C4B63_8g508 (protein disulfide-isomerase) in Trypanosoma cruzi

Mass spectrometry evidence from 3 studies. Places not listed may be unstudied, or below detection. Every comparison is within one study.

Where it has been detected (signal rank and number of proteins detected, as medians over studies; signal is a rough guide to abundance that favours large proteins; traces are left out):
  cultured cells (Trypanosoma cruzi with Rattus norvegicus)	rank 31 of 3100 (1 study)
  cultured cells	rank 55 of 3200 (1 study)
  trypomastigotes	rank 83 of 2300 (1 study)

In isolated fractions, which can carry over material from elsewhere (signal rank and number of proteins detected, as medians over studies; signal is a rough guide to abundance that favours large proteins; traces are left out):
  cultured cells, soluble fraction	rank 220 of 2000 (1 study)

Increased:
  cell-derived trypomastigotes vs epimastigotes, in Trypanosoma cruzi Sylvio X10 cell culture-derived trypomastigotes from infected H9-C2 cardiomyocyte cultures vs Trypanosoma cruzi Sylvio X10 epimastigotes from axenic culture: 1.6x (n=4)